Tm9sf3 (Transmembrane 9 superfamily member 3) in Mus musculus [Q9ET30] (entries 1 to 200 of 401)

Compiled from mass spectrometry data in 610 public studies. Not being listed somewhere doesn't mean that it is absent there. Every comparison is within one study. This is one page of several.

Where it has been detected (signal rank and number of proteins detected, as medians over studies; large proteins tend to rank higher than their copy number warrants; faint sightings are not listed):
* intestinal epithelial cells [rank 210 of 7300 (1 study)]
* proximal colon [rank 370 of 5900 (1 study)]
* MIN6 cells [rank 480 of 5600 (2 studies, 340 to 630)]
* sublingual gland [rank 400 of 3900 (1 study)]
* IMG microglial cells [rank 600 of 7700 (2 studies, 530 to 660)]
* Paneth cells (Mus musculus with Salmonella enterica) [rank 460 of 4600 (1 study)]
* distal colon [rank 540 of 6000 (1 study)]
* gastric epithelial cells [rank 470 of 4400 (1 study)]
* colon epithelium (Mus musculus with Citrobacter rodentium) [rank 570 of 6300 (1 study)]
* small intestine epithelium [rank 470 of 4200 (2 studies, 460 to 480)]
* Paneth cells [rank 490 of 4600 (1 study)]
* lymph node fibroblastic reticular cells [rank 410 of 2800 (1 study)]
* hepatoma cells [rank 800 of 8600 (1 study)]
* podocytes [rank 640 of 5500 (2 studies, 620 to 650)]
* pancreatic islets [rank 640 of 5500 (7 studies, 230 to 1200)]
* forebrain excitatory neurons [rank 630 of 4700 (1 study)]
* submandibular gland [rank 580 of 3900 (1 study)]
* Y1 cells [rank 560 of 3400 (1 study)]
* pericytes [rank 680 of 5000 (1 study)]
* calvarial osteoblasts [rank 680 of 4800 (1 study)]
* cultured microglia [rank 820 of 7000 (1 study)]
* jejunum [rank 730 of 5400 (3 studies, 710 to 850)]
* primary myoblasts [rank 730 of 5000 (2 studies, 520 to 950)]
* macrophages [rank 760 of 5500 (2 studies, 700 to 830)]
* colon epithelial cells [rank 720 of 4700 (5 studies, 350 to 1400)]
* C2C12 cells [rank 840 of 6100 (2 studies, 720 to 960)]
* cortical cultures (Mus musculus with Human alphaherpesvirus 1) [rank 710 of 4100 (1 study)]
* Th2 cells [rank 940 of 7200 (2 studies, 800 to 1100)]
* stomach [rank 970 of 7700 (3 studies, 760 to 2200)]
* preosteoclasts [rank 830 of 5600 (1 study)]
* liver-recruited macrophages [rank 760 of 4600 (1 study)]
* pancreatic epithelial cells [rank 820 of 5400 (1 study)]
* intestinal crypt (Paneth cell-enriched) [rank 350 of 1000 (1 study)]
* astrocytes [rank 940 of 6800 (2 studies, 410 to 1500)]
* glomeruli [rank 1100 of 9700 (1 study)]
* bone marrow inflammatory monocytes [rank 950 of 6700 (1 study)]
* ileum [rank 720 of 3800 (2 studies, 540 to 900)]
* tenocytes [rank 920 of 6200 (1 study)]
* hippocampal neurons [rank 1000 of 7300 (2 studies, 720 to 1300)]
* spinal cord neural stem cells [rank 870 of 5400 (1 study)]
* cancer-associated fibroblasts [rank 920 of 5500 (1 study)]
* γδT17 cells [rank 1000 of 6100 (1 study)]
* cardiac outflow tract [rank 1000 of 6200 (1 study)]
* cortical cultures [rank 840 of 4200 (1 study)]
* kidney glomerulus [rank 1200 of 8800 (1 study)]
* dorsal root ganglion [rank 1200 of 7900 (3 studies, 900 to 2300)]
* intestinal organoids [rank 880 of 4600 (3 studies, 800 to 910)]
* lacrimal gland [rank 500 of 1500 (1 study)]
* peritoneal macrophages [rank 1100 of 6800 (1 study)]
* visceral adipose tissue [rank 1200 of 8700 (1 study)]
* mesangial cells [rank 780 of 3500 (1 study)]
* pancreas [rank 1100 of 7000 (3 studies, 1000 to 1500)]
* LLC cells [rank 990 of 5500 (1 study)]
* splenic red pulp macrophages [rank 1100 of 6400 (1 study)]
* cortico-hippocampal neurons [rank 830 of 3800 (1 study)]
* lung fibroblasts [rank 1200 of 7100 (1 study)]
* glomerular endothelial cells [rank 870 of 4000 (1 study)]
* thoracic aorta [rank 1200 of 7900 (1 study)]
* cortical astrocytes [rank 860 of 3900 (2 studies, 760 to 970)]
* pancreatic cancer cells [rank 1200 of 7100 (1 study)]
* bEnd.3 cells [rank 1000 of 5300 (2 studies, 780 to 1300)]
* pulmonary artery smooth muscle cells [rank 670 of 2200 (1 study)]
* B16 cells [rank 1100 of 5600 (1 study)]
* GT1-7 cells [rank 870 of 3700 (1 study)]
* gonadal white adipocytes [rank 1300 of 7600 (1 study)]
* hematopoietic progenitor cells [rank 1200 of 6600 (1 study)]
* hippocampal CA pyramidal cell layer [rank 890 of 3800 (1 study)]
* J774A.1 cells [rank 1100 of 5900 (1 study)]
* embryonic fibroblasts [rank 1000 of 4700 (25 studies, middle half 800 to 1300)]
* aortic root [rank 750 of 2400 (1 study)]
* gonadal white adipose tissue [rank 490 of 1000 (1 study)]
* inhibitory forebrain neurons [rank 930 of 3800 (1 study)]
* small cell lung cancer cells [rank 1200 of 5700 (1 study)]
* fibroblasts [rank 1200 of 6400 (2 studies, 900 to 1600)]
* superior mesenteric artery [rank 760 of 2400 (1 study)]
* skin [rank 1200 of 5500 (2 studies, 1100 to 1200)]
* Ba/F3 cells [rank 1100 of 4900 (3 studies, 650 to 1800)]
* colon [rank 950 of 3400 (11 studies, middle half 810 to 1200)]
* liver sinusoidal endothelial cells [rank 1300 of 6500 (1 study)]
* alveolar type 2 cells [rank 1000 of 3700 (1 study)]
* round spermatids [rank 1300 of 6100 (2 studies, 1100 to 1500)]
* microglia [rank 1200 of 5600 (10 studies, middle half 860 to 1400)]
* bone marrow neutrophils [rank 1100 of 4100 (2 studies, 860 to 1300)]
* C2C12 myotubes [rank 1000 of 3700 (4 studies, 460 to 1300)]
* primary neurons [rank 1600 of 9200 (1 study)]
* muscle stem cells [rank 1300 of 5900 (2 studies, 910 to 1600)]
* kidney medullary cells [rank 1100 of 4200 (1 study)]
* prostate [rank 930 of 3100 (2 studies, 680 to 1200)]
* spinal cord macrophages [rank 1500 of 8400 (1 study)]
* EpH4 cells [rank 720 of 1800 (1 study)]
* MutuDC cells [rank 1400 of 6400 (1 study)]
* lung tumor [rank 1300 of 5500 (1 study)]
* lung [rank 1300 of 5800 (17 studies, middle half 1100 to 1900)]
* lung neutrophils [rank 1100 of 4000 (2 studies)]
* NIH-3T3 cells [rank 1300 of 5300 (6 studies, 1000 to 3400)]
* forebrain [rank 1500 of 7600 (1 study)]
* hepatocytes [rank 1400 of 6600 (3 studies, 940 to 2600)]
* intestine [rank 1600 of 7800 (2 studies, 1300 to 1800)]
* Hoxb8-derived neutrophils [rank 1100 of 3900 (1 study)]
* AML12 cells [rank 1100 of 4100 (3 studies, 830 to 1800)]
* T cells [rank 1400 of 6100 (3 studies, 800 to 1400)]
* cytotoxic T cells [rank 1400 of 6600 (5 studies, 1400 to 1800)]
* cardiac endothelial cells [rank 830 of 2100 (1 study)]
* back skin dermis [rank 780 of 1900 (1 study)]
* NSC-34 cells [rank 1400 of 6300 (1 study)]
* liver endothelial cells [rank 1200 of 4100 (1 study)]
* CLU177 cells [rank 1200 of 4100 (1 study)]
* N9 microglia [rank 1500 of 6300 (1 study)]
* cortical thymic epithelial cells [rank 1000 of 2900 (1 study)]
* brain endothelial cells [rank 1200 of 4300 (5 studies, 620 to 1400)]
* RAW264.7 cells [rank 1400 of 5300 (3 studies, 1000 to 1600)]
* small intestine [rank 1500 of 6000 (2 studies, 1100 to 1900)]
* iKras PDAC cells [rank 1400 of 5100 (1 study)]
* Purkinje cells [rank 980 of 2600 (1 study)]
* BV-2 cells [rank 1500 of 6100 (4 studies, 1400 to 2200)]
* spleen [rank 1600 of 7000 (10 studies, middle half 1500 to 2500)]
* somites [rank 1700 of 7500 (1 study)]
* anterior presomitic mesoderm [rank 1700 of 7500 (1 study)]
* epididymal white adipose tissue [rank 1400 of 5500 (4 studies, 1100 to 1900)]
* posterior presomitic mesoderm [rank 1700 of 7400 (1 study)]
* cortical GFP-negative cells [rank 1200 of 3900 (2 studies, 1200 to 1300)]
* oocytes [rank 1000 of 2800 (6 studies, 680 to 2000)]
* osteoclasts [rank 1200 of 3400 (1 study)]
* thymus [rank 1800 of 7800 (3 studies, 1700 to 2200)]
* lung adenocarcinoma cells [rank 1500 of 5500 (1 study)]
* dentate gyrus granule cell layer [rank 1200 of 3700 (1 study)]
* BMA3.1A7 cells [rank 1500 of 5500 (1 study)]
* bone marrow-derived macrophages [rank 1300 of 4300 (12 studies, middle half 1000 to 1400)]
* AML cells [rank 1500 of 5600 (1 study)]
* Neuro-2a cells [rank 1700 of 6900 (3 studies, 1600 to 1800)]
* morula [rank 1300 of 4300 (2 studies, 1200 to 1500)]
* ML-1 cells [rank 1700 of 7000 (1 study)]
* ovary [rank 1700 of 6900 (2 studies, 1600 to 1800)]
* 8-cell embryo [rank 1300 of 3900 (2 studies, 1200 to 1300)]
* activated B cells [rank 1800 of 7800 (2 studies, 1200 to 2400)]
* mIMCD-3 cells [rank 1500 of 5100 (2 studies, 1200 to 1700)]
* intestinal smooth muscle [rank 630 of 960 (1 study)]
* lymph node T cells [rank 1700 of 7000 (1 study)]
* sperm [rank 1300 of 4200 (3 studies, 540 to 2000)]
* Hepa 1-6 cells [rank 1600 of 6100 (2 studies, 1500 to 1700)]
* MEF cells [rank 1500 of 5100 (1 study)]
* late 2-cell embryo [rank 1500 of 5200 (2 studies, 1200 to 1800)]
* ear dermis [rank 930 of 2000 (1 study)]
* neural stem cells [rank 1300 of 4000 (3 studies, 1300 to 2100)]
* lineage-negative bone marrow cells [rank 1400 of 4000 (1 study)]
* head [rank 1600 of 5800 (1 study)]
* pancreatic cancer organoids [rank 1500 of 5100 (1 study)]
* colon (Mus musculus with Citrobacter rodentium) [rank 1500 of 4700 (1 study)]
* Hoxb8-derived macrophages [rank 1400 of 4300 (1 study)]
* adipose tissue [rank 1800 of 6500 (1 study)]
* cortex [rank 1800 of 6700 (1 study)]
* MII oocytes [rank 1600 of 5200 (3 studies, 1400 to 2000)]
* E0771 cells [rank 1700 of 6000 (1 study)]
* NCU10K cells [rank 1300 of 3600 (1 study)]
* embryo head [rank 1900 of 7400 (1 study)]
* B cells [rank 1700 of 6000 (3 studies, 790 to 2800)]
* late 1-cell embryo [rank 1600 of 5200 (2 studies, 1400 to 1900)]
* KPK cells [rank 1300 of 3700 (1 study)]
* skin fibroblasts [rank 1600 of 5400 (1 study)]
* leukemia stem cells [rank 1700 of 6100 (2 studies, 1600 to 1900)]
* Hoxb8 progenitor cells [rank 1600 of 4800 (1 study)]
* bone marrow-derived dendritic cells (Mus musculus with Murine coronavirus) [rank 1100 of 2600 (1 study)]
* CD4+ T cells [rank 1900 of 7100 (7 studies, 1200 to 2500)]
* cortical neurons [rank 1700 of 5500 (7 studies, 450 to 2900)]
* activated splenocytes [rank 1600 of 5000 (1 study)]
* subcutaneous adipose tissue [rank 1800 of 6200 (2 studies, 1300 to 2400)]
* natural killer cells [rank 1600 of 4600 (1 study)]
* kidney [rank 1700 of 5100 (24 studies, middle half 1000 to 2100)]
* cecum [rank 1500 of 4200 (1 study)]
* large intestine [rank 2000 of 7300 (1 study)]
* alveolar macrophages [rank 1500 of 4000 (1 study)]
* liver [rank 1700 of 5100 (75 studies, middle half 1500 to 2100)]
* cortical neurons (Mus musculus with West Nile virus) [rank 1600 of 4800 (1 study)]
* blood basophils [rank 1400 of 3700 (1 study)]
* marginal zone B cells [rank 1600 of 4900 (1 study)]
* splenic marginal zone B cells [rank 1600 of 4900 (1 study)]
* bone marrow-derived macrophages (Mus musculus with Mycobacterium avium) [rank 1100 of 2100 (1 study)]
* B16-F10 cells [rank 2000 of 7400 (1 study)]
* Hoxb8-FL cells [rank 1200 of 2600 (1 study)]
* peritoneal exudate cells [rank 1700 of 4700 (1 study)]
* testis [rank 1800 of 5500 (8 studies, middle half 1500 to 2200)]
* peritoneal mast cells [rank 1700 of 4700 (1 study)]
* fetal liver HSPCs [rank 1500 of 3800 (1 study)]
* spinal cord stem cell cultures [rank 1700 of 4900 (1 study)]
* reprogrammed hepatocytes [rank 1500 of 3800 (1 study)]
* naive CD8+ T cells [rank 1700 of 4700 (2 studies, 1200 to 2200)]
* bone marrow monocytes [rank 1600 of 4100 (1 study)]
* cerebellum [rank 2000 of 6300 (6 studies, 1500 to 2700)]
* immortalized bone marrow-derived macrophages [rank 1700 of 4800 (4 studies, 900 to 2200)]
* forepaw [rank 1500 of 3500 (1 study)]
* gastruloids [rank 1800 of 5000 (1 study)]
* 3T3-L1 adipocytes [rank 1400 of 3000 (1 study)]
* bone marrow-derived dendritic cells [rank 1400 of 2900 (2 studies, 1200 to 1500)]
* TtT/GF cells [rank 1100 of 2000 (1 study)]
* aortic arch [rank 1000 of 1700 (1 study)]
* hypothalamus [rank 2100 of 6700 (4 studies, 1500 to 3200)]
* tail tendon [rank 1200 of 2300 (1 study)]
* MPC3 cells [rank 1300 of 2500 (1 study)]
* RIL-175 cells [rank 1100 of 1900 (1 study)]
* blood myeloid cells [rank 2000 of 6000 (1 study)]